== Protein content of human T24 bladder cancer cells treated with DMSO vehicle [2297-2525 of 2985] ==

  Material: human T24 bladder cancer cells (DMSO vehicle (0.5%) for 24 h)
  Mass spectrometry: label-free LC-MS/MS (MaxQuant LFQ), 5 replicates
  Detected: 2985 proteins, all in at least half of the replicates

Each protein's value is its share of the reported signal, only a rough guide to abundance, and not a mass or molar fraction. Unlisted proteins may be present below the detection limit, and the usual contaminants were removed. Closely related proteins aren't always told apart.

2297. PRKRA – Interferon-inducible double-stranded RNA-dependent protein kinase activator A | 18 ppm
2298. ABCB10 – ATP-binding cassette sub-family B member 10, mitochondrial | 18 ppm
2299. FRG1 – Protein FRG1 | 18 ppm
2300. PPP4R1 – Serine/threonine-protein phosphatase 4 regulatory subunit 1 | 18 ppm
2301. ERBIN – Erbin | 18 ppm
2302. TNKS – Poly [ADP-ribose] polymerase tankyrase-1 | 18 ppm
2303. PTBP3 – Polypyrimidine tract-binding protein 3 | 18 ppm
2304. ZRANB2 – Zinc finger Ran-binding domain-containing protein 2 | 18 ppm
2305. GOLPH3L – Golgi phosphoprotein 3-like | 18 ppm
2306. DECR2 – Peroxisomal 2,4-dienoyl-CoA reductase [(3E)-enoyl-CoA-producing] | 18 ppm
2307. ZCCHC8 – Zinc finger CCHC domain-containing protein 8 | 18 ppm
2308. NOM1 – Nucleolar MIF4G domain-containing protein 1 | 18 ppm
2309. NOP9 – Nucleolar protein 9 | 18 ppm
2310. CHD1L – Chromodomain-helicase-DNA-binding protein 1-like | 18 ppm
2311. P3H4 – Endoplasmic reticulum protein SC65 | 18 ppm
2312. LMF2 – Lipase maturation factor 2 | 17 ppm
2313. RRP8 – Ribosomal RNA-processing protein 8 | 17 ppm
2314. ELP3 – Elongator complex protein 3 | 17 ppm
2315. DNAAF5 – Dynein axonemal assembly factor 5 | 17 ppm
2316. RTF2 – Replication termination factor 2 | 17 ppm
2317. PPP6R3 – Serine/threonine-protein phosphatase 6 regulatory subunit 3 | 17 ppm
2318. ANKRD17/ANKHD1 – Ankyrin repeat domain-containing protein 17 | 17 ppm
2319. DHRS7 – Dehydrogenase/reductase SDR family member 7 | 17 ppm
2320. SPART – Spartin | 17 ppm
2321. CD40 – Tumor necrosis factor receptor superfamily member 5 | 17 ppm
2322. ABHD11 – sn-1-specific diacylglycerol lipase ABHD11 | 17 ppm
2323. KDM2A – Lysine-specific demethylase 2A | 17 ppm
2324. PBDC1 – Protein PBDC1 | 17 ppm
2325. TBCE – Tubulin-specific chaperone E | 17 ppm
2326. GEMIN4 – Gem-associated protein 4 | 17 ppm
2327. RCC1L – RCC1-like G exchanging factor-like protein | 17 ppm
2328. MARK2 – Serine/threonine-protein kinase MARK2 | 17 ppm
2329. RPRD1A – Regulation of nuclear pre-mRNA domain-containing protein 1A | 17 ppm
2330. AARSD1 – Alanyl-tRNA editing protein Aarsd1 | 17 ppm
2331. CDK9 – Cyclin-dependent kinase 9 | 17 ppm
2332. PREB – Guanine nucleotide-exchange factor SEC12 | 17 ppm
2333. FUCA1 – Tissue alpha-L-fucosidase | 17 ppm
2334. POGLUT2 – Protein O-glucosyltransferase 2 | 17 ppm
2335. AFAP1 – Actin filament-associated protein 1 | 17 ppm
2336. NDUFA2 – NADH dehydrogenase [ubiquinone] 1 alpha subcomplex subunit 2 | 17 ppm
2337. RSU1 – Ras suppressor protein 1 | 17 ppm
2338. MEMO1 – Protein MEMO1 | 17 ppm
2339. NRBP1 – Nuclear receptor-binding protein | 17 ppm
2340. ELMO2 – Engulfment and cell motility protein 2 | 17 ppm
2341. SGSH – N-sulphoglucosamine sulphohydrolase | 17 ppm
2342. EXOC4 – Exocyst complex component 4 | 17 ppm
2343. CIAO2B – Cytosolic iron-sulfur assembly component 2B | 17 ppm
2344. SKIC3 – Superkiller complex protein 3 | 17 ppm
2345. DERA – Deoxyribose-phosphate aldolase | 17 ppm
2346. NEK7/NEK6 – Serine/threonine-protein kinase Nek7 | 17 ppm
2347. CWC15 – Spliceosome-associated protein CWC15 homolog | 17 ppm
2348. VPS35L – VPS35 endosomal protein-sorting factor-like | 17 ppm
2349. IWS1 – Protein IWS1 homolog | 17 ppm
2350. ZC3H14 – Zinc finger CCCH domain-containing protein 14 | 17 ppm
2351. NAPG – Gamma-soluble NSF attachment protein | 17 ppm
2352. GSDMD – Gasdermin-D | 16 ppm
2353. MDN1 – Midasin | 16 ppm
2354. APLP2 – Amyloid beta precursor like protein 2 | 16 ppm
2355. TCF25 – Ribosome quality control complex subunit TCF25 | 16 ppm
2356. ARFIP2 – Arfaptin-2 | 16 ppm
2357. CAP2 – Adenylyl cyclase-associated protein 2 | 16 ppm
2358. NUFIP2 – FMR1-interacting protein NUFIP2 | 16 ppm
2359. PTPRF – Receptor-type tyrosine-protein phosphatase F | 16 ppm
2360. DHODH – Dihydroorotate dehydrogenase (quinone), mitochondrial | 16 ppm
2361. TGOLN2 – Trans-Golgi network integral membrane protein 2 | 16 ppm
2362. DHRS1 – Dehydrogenase/reductase SDR family member 1 | 16 ppm
2363. SCAMP2 – Secretory carrier-associated membrane protein 2 | 16 ppm
2364. JPT2 – Jupiter microtubule associated homolog 2 | 16 ppm
2365. WASF2 – Actin-binding protein WASF2 | 16 ppm
2366. GNL2 – Nucleolar GTP-binding protein 2 | 16 ppm
2367. LIG1 – DNA ligase 1 | 16 ppm
2368. TERF2 – Telomeric repeat-binding factor 2 | 16 ppm
2369. UFD1 – Ubiquitin recognition factor in ER-associated degradation protein 1 | 16 ppm
2370. MTOR – Serine/threonine-protein kinase mTOR | 16 ppm
2371. JPT1 – Jupiter microtubule associated homolog 1 | 16 ppm
2372. DHX38 – Pre-mRNA-splicing factor ATP-dependent RNA helicase PRP16 | 16 ppm
2373. EIF2B2 – Translation initiation factor eIF2B subunit beta | 16 ppm
2374. TSPAN14 – Tetraspanin-14 | 16 ppm
2375. LAMTOR1 – Ragulator complex protein LAMTOR1 | 16 ppm
2376. XRCC1 – DNA repair protein XRCC1 | 16 ppm
2377. KIF22 – Kinesin-like protein KIF22 | 16 ppm
2378. SYNJ2BP – Synaptojanin-2-binding protein | 16 ppm
2379. HSPA13 – Heat shock 70 kDa protein 13 | 16 ppm
2380. ATRX – Transcriptional regulator ATRX | 16 ppm
2381. UBQLN2 – Ubiquilin-2 | 16 ppm
2382. PGM3 – Phosphoacetylglucosamine mutase | 16 ppm
2383. VTI1B – Vesicle transport through interaction with t-SNAREs homolog 1B | 16 ppm
2384. MED15 – Mediator of RNA polymerase II transcription subunit 15 | 16 ppm
2385. SPECC1L – Cytospin-A | 16 ppm
2386. SF3A2 – Splicing factor 3A subunit 2 | 16 ppm
2387. NUB1 – NEDD8 ultimate buster 1 | 16 ppm
2388. SAAL1 – Protein SAAL1 | 16 ppm
2389. BAX – Apoptosis regulator BAX | 16 ppm
2390. SNTB2 – Beta-2-syntrophin | 16 ppm
2391. AHCTF1 – Protein ELYS | 16 ppm
2392. MTCH1 – Mitochondrial carrier homolog 1 | 15 ppm
2393. HEXIM1 – Protein HEXIM1 | 15 ppm
2394. CNOT9 – CCR4-NOT transcription complex subunit 9 | 15 ppm
2395. GMPR2 – GMP reductase 2 | 15 ppm
2396. MRPS6 – Small ribosomal subunit protein bS6m | 15 ppm
2397. ZC3H18 – Zinc finger CCCH domain-containing protein 18 | 15 ppm
2398. RNMT – mRNA cap guanine-N(7) methyltransferase | 15 ppm
2399. GMPPB – Mannose-1-phosphate guanylyltransferase catalytic subunit beta | 15 ppm
2400. UTP14A – U3 small nucleolar RNA-associated protein 14 homolog A | 15 ppm
2401. TP53BP1 – TP53-binding protein 1 | 15 ppm
2402. RMDN1 – Regulator of microtubule dynamics protein 1 | 15 ppm
2403. RBM17 – Splicing factor 45 | 15 ppm
2404. EXOSC1 – Exosome complex component CSL4 | 15 ppm
2405. PRIM2 – DNA primase large subunit | 15 ppm
2406. MRPL24 – Large ribosomal subunit protein uL24m | 15 ppm
2407. ATM – Serine-protein kinase ATM | 15 ppm
2408. GNL3L – Guanine nucleotide-binding protein-like 3-like protein | 15 ppm
2409. AHNAK2 – Protein AHNAK2 | 15 ppm
2410. MRPS25 – Small ribosomal subunit protein mS25 | 15 ppm
2411. FAM136A – Protein FAM136A | 15 ppm
2412. TERF2IP – Telomeric repeat-binding factor 2-interacting protein 1 | 15 ppm
2413. NIBAN1 – Protein Niban 1 | 15 ppm
2414. RBX1 – E3 ubiquitin-protein ligase RBX1 | 15 ppm
2415. SEH1L – Nucleoporin SEH1 | 15 ppm
2416. RAB3D – Ras-related protein Rab-3D | 15 ppm
2417. GSDME – Gasdermin-E | 15 ppm
2418. CCNB1 – G2/mitotic-specific cyclin-B1 | 15 ppm
2419. LRRC8C – Volume-regulated anion channel subunit LRRC8C | 15 ppm
2420. IGBP1 – Immunoglobulin-binding protein 1 | 15 ppm
2421. DNAJC19 – Mitochondrial import inner membrane translocase subunit TIM14 | 15 ppm
2422. NDUFAF7 – Protein arginine methyltransferase NDUFAF7, mitochondrial | 15 ppm
2423. BLVRB – Flavin reductase (NADPH) | 15 ppm
2424. IPO8 – Importin-8 | 15 ppm
2425. OXA1L – Mitochondrial inner membrane protein OXA1L | 15 ppm
2426. MRPL18 – Large ribosomal subunit protein uL18m | 15 ppm
2427. EML4 – Echinoderm microtubule-associated protein-like 4 | 15 ppm
2428. NIFK – MKI67 FHA domain-interacting nucleolar phosphoprotein | 15 ppm
2429. NIT1 – Deaminated glutathione amidase | 15 ppm
2430. WASHC5 – WASH complex subunit 5 | 15 ppm
2431. PEX14 – Peroxisomal membrane protein PEX14 | 15 ppm
2432. RRAS – Ras-related protein R-Ras | 15 ppm
2433. GSK3A – Glycogen synthase kinase-3 alpha | 15 ppm
2434. PPAT – Amidophosphoribosyltransferase | 15 ppm
2435. FASTKD5 – FAST kinase domain-containing protein 5, mitochondrial | 15 ppm
2436. BICD2 – Protein bicaudal D homolog 2 | 15 ppm
2437. APP – Amyloid-beta precursor protein | 15 ppm
2438. IRF2BPL – Probable E3 ubiquitin-protein ligase IRF2BPL | 15 ppm
2439. ASCC3 – Activating signal cointegrator 1 complex subunit 3 | 15 ppm
2440. FARP1 – FERM, ARHGEF and pleckstrin domain-containing protein 1 | 15 ppm
2441. SLFN11 – Schlafen family member 11 | 15 ppm
2442. PQBP1 – Polyglutamine-binding protein 1 | 15 ppm
2443. COX20 – Cytochrome c oxidase assembly protein COX20, mitochondrial | 15 ppm
2444. NADK2 – NAD kinase 2, mitochondrial | 15 ppm
2445. PSMD9 – 26S proteasome non-ATPase regulatory subunit 9 | 15 ppm
2446. GALK1 – Galactokinase | 15 ppm
2447. TRABD – TraB domain-containing protein | 15 ppm
2448. NRM – Nurim | 15 ppm
2449. ARFIP1 – Arfaptin-1 | 15 ppm
2450. AACS – Acetoacetyl-CoA synthetase | 15 ppm
2451. PDCD11 – Protein RRP5 homolog | 14 ppm
2452. TXNRD2 – Thioredoxin reductase 2, mitochondrial | 14 ppm
2453. LRRC8A – Volume-regulated anion channel subunit LRRC8A | 14 ppm
2454. DHRS4/DHRS4L1 – Dehydrogenase/reductase SDR family member 4 | 14 ppm
2455. PTDSS1 – Phosphatidylserine synthase 1 | 14 ppm
2456. RBMS2 – RNA-binding motif, single-stranded-interacting protein 2 | 14 ppm
2457. DDX28 – Probable ATP-dependent RNA helicase DDX28 | 14 ppm
2458. LXN – Latexin | 14 ppm
2459. EHHADH – Peroxisomal bifunctional enzyme | 14 ppm
2460. GLB1 – Beta-galactosidase | 14 ppm
2461. SLTM – SAFB-like transcription modulator | 14 ppm
2462. TACSTD2 – Tumor-associated calcium signal transducer 2 | 14 ppm
2463. STARD9 – StAR-related lipid transfer protein 9 | 14 ppm
2464. WASH3P/WASH2P/WASH6P – Putative WAS protein family homolog 3 | 14 ppm
2465. RPAP3 – RNA polymerase II-associated protein 3 | 14 ppm
2466. ERCC2 – General transcription and DNA repair factor IIH helicase subunit XPD | 14 ppm
2467. PWP1 – Periodic tryptophan protein 1 homolog | 14 ppm
2468. PBXIP1 – Pre-B-cell leukemia transcription factor-interacting protein 1 | 14 ppm
2469. TRPV2 – Transient receptor potential cation channel subfamily V member 2 | 14 ppm
2470. PLS1 – Plastin-1 | 14 ppm
2471. AKT1 – RAC-alpha serine/threonine-protein kinase | 14 ppm
2472. SEMG1 – Semenogelin-1 | 14 ppm
2473. ATP5MF – ATP synthase F(0) complex subunit f, mitochondrial | 14 ppm
2474. TP53I3 – Quinone oxidoreductase PIG3 | 14 ppm
2475. ERGIC3 – Endoplasmic reticulum-Golgi intermediate compartment protein 3 | 14 ppm
2476. GADD45GIP1 – Large ribosomal subunit protein mL64 | 14 ppm
2477. SDC1 – Syndecan-1 | 14 ppm
2478. MRPL27 – Large ribosomal subunit protein bL27m | 14 ppm
2479. NME3 – Nucleoside diphosphate kinase 3 | 14 ppm
2480. CLPTM1L – Lipid scramblase CLPTM1L | 14 ppm
2481. LLGL1 – Lethal(2) giant larvae protein homolog 1 | 14 ppm
2482. LNPK – Endoplasmic reticulum junction formation protein lunapark | 14 ppm
2483. IPO11 – Importin-11 | 14 ppm
2484. TFB2M – Dimethyladenosine transferase 2, mitochondrial | 14 ppm
2485. SORT1 – Sortilin | 14 ppm
2486. RAB22A – Ras-related protein Rab-22A | 14 ppm
2487. ACAA2 – 3-ketoacyl-CoA thiolase, mitochondrial | 14 ppm
2488. ELP2 – Elongator complex protein 2 | 14 ppm
2489. CST3 – Cystatin-C | 14 ppm
2490. LUC7L – Putative RNA-binding protein Luc7-like 1 | 14 ppm
2491. SLC1A4 – Neutral amino acid transporter A | 14 ppm
2492. BTF3L4 – Transcription factor BTF3 homolog 4 | 14 ppm
2493. TKFC – Triokinase/FMN cyclase | 14 ppm
2494. PDXDC1 – Pyridoxal-dependent decarboxylase domain-containing protein 1 | 14 ppm
2495. ERMP1 – Endoplasmic reticulum metallopeptidase 1 | 14 ppm
2496. SEL1L – Protein sel-1 homolog 1 | 14 ppm
2497. DES – Desmin | 14 ppm
2498. HARS2 – Histidine--tRNA ligase, mitochondrial | 13 ppm
2499. GABPA – GA-binding protein alpha chain | 13 ppm
2500. ANAPC1 – Anaphase-promoting complex subunit 1 | 13 ppm
2501. SLC29A1 – Equilibrative nucleoside transporter 1 | 13 ppm
2502. MICU1 – Calcium uptake protein 1, mitochondrial | 13 ppm
2503. PLRG1 – Pleiotropic regulator 1 | 13 ppm
2504. EXOC5 – Exocyst complex component 5 | 13 ppm
2505. TOR1B – Torsin-1B | 13 ppm
2506. HCCS – Holocytochrome c-type synthase | 13 ppm
2507. SLC25A32 – Solute carrier family 25 member 32 | 13 ppm
2508. CTR9 – RNA polymerase-associated protein CTR9 homolog | 13 ppm
2509. PARN – Poly(A)-specific ribonuclease PARN | 13 ppm
2510. PPP1R14B – Protein phosphatase 1 regulatory subunit 14B | 13 ppm
2511. CDH2 – Cadherin-2 | 13 ppm
2512. OSBPL9 – Oxysterol-binding protein-related protein 9 | 13 ppm
2513. CTPS2 – CTP synthase 2 | 13 ppm
2514. RAB3GAP2 – Rab3 GTPase-activating protein non-catalytic subunit | 13 ppm
2515. ORC5 – Origin recognition complex subunit 5 | 13 ppm
2516. NUDT1 – Oxidized purine nucleoside triphosphate hydrolase | 13 ppm
2517. KYAT3 – Kynurenine--oxoglutarate transaminase 3 | 13 ppm
2518. GCDH – Glutaryl-CoA dehydrogenase, mitochondrial | 13 ppm
2519. UBLCP1 – Ubiquitin-like domain-containing CTD phosphatase 1 | 13 ppm
2520. PSMG3 – Proteasome assembly chaperone 3 | 13 ppm
2521. GOLGA3 – Golgin subfamily A member 3 | 13 ppm
2522. NUP58 – Nucleoporin p58/p45 | 13 ppm
2523. NAA25 – N-alpha-acetyltransferase 25, NatB auxiliary subunit | 13 ppm
2524. GINS4 – DNA replication complex GINS protein SLD5 | 13 ppm
2525. RDH13 – Retinol dehydrogenase 13 | 13 ppm